== Gallus gallus RAB43 Uncharacterized protein ==

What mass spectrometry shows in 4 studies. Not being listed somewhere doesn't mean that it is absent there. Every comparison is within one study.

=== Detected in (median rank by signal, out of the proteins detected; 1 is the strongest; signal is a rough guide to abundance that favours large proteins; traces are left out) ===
* embryonic fibroblasts: rank 980 of 2300 (1 study)
* liver: rank 1700 of 5300 (1 study)
* chondrogenic micromass culture: rank 2700 of 5900 (1 study)
* DT40 cells: rank 4100 of 6100 (1 study)

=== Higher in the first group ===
* day 15 vs day 1 of chondrogenic culture — chondrogenic micromass cultures from chicken embryonic limb bud chondroprogenitor cells — 3.5x (n=3)
* day 6 vs day 1 of chondrogenic culture — chondrogenic micromass cultures from chicken embryonic limb bud chondroprogenitor cells — 2.1x (n=3)